== At5g17840 (thale cress) hypothetical protein in Arabidopsis thaliana [AT5G17840] ==

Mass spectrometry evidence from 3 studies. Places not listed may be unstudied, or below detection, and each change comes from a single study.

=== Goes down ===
12-day-old Arabidopsis thaliana seedlings; snap33-1 mutant vs wild type: 4x (n=3)
Arabidopsis thaliana cell suspension cultures; light-grown vs dark-grown: quantified only in dark (n=4)
Arabidopsis thaliana plants; carbon starvation vs control with carbon, in atg5 knockout: 4.5x (n=4)
Arabidopsis thaliana plants; nitrogen starvation vs control with nitrogen, in atg5 knockout: 1.8x (n=4)
Arabidopsis thaliana plants; nitrogen starvation vs control with nitrogen, in atg7 knockout: 2.6x (n=4)
Arabidopsis thaliana plants; carbon starvation vs control with carbon, in atg8 nine-gene mutant: 4.8x (n=4)
Arabidopsis thaliana plants; nitrogen starvation vs control with nitrogen, in atg8 nine-gene mutant: 2.6x (n=4)